== APOD – Apolipoprotein D, Macaca mulatta ==

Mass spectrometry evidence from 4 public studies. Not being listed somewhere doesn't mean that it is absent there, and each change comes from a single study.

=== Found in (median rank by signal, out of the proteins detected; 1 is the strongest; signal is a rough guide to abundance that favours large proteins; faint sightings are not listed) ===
- cerebrospinal fluid — rank 15 of 750 (1 study)
- uterus — rank 530 of 4800 (1 study)
- adrenal gland — rank 650 of 7100 (1 study)
- femoral vein — rank 560 of 3300 (1 study)
- femoral artery — rank 610 of 3500 (1 study)
- skin of back — rank 790 of 5300 (1 study)
- facial skin — rank 710 of 3400 (1 study)
- kidney — rank 940 of 5900 (1 study)
- seminal plasma — rank 520 of 1600 (1 study)
- ileocecum — rank 1000 of 5300 (1 study)
- fallopian tube — rank 1100 of 6400 (1 study)
- carotid artery — rank 970 of 4500 (1 study)
- liver — rank 1000 of 4900 (1 study)
- ovary — rank 1000 of 4400 (1 study)
- stomach — rank 1300 of 6600 (1 study)
- thymus — rank 1500 of 6800 (1 study)
- spleen — rank 1700 of 6400 (1 study)
- cecum — rank 1800 of 6500 (1 study)
- heart — rank 1300 of 3300 (1 study)
- thyroid gland — rank 1800 of 5000 (1 study)
- lung — rank 2100 of 6200 (1 study)
- duodenum — rank 2500 of 5900 (1 study)
- pancreas — rank 2300 of 5300 (1 study)
- hippocampus — rank 2500 of 5800 (1 study)
- pituitary gland — rank 2900 of 7200 (1 study)
- aortic arch — rank 2600 of 4800 (1 study)
- supramarginal gyrus — rank 3000 of 6200 (1 study)
- hypothalamus — rank 3100 of 6100 (1 study)
- frontal pole — rank 3300 of 6000 (1 study)
- superior temporal gyrus — rank 3700 of 6000 (1 study)

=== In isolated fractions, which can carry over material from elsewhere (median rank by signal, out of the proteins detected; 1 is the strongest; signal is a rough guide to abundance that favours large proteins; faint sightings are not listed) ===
- amniotic fluid, depleted of abundant proteins — rank 130 of 1300 (1 study)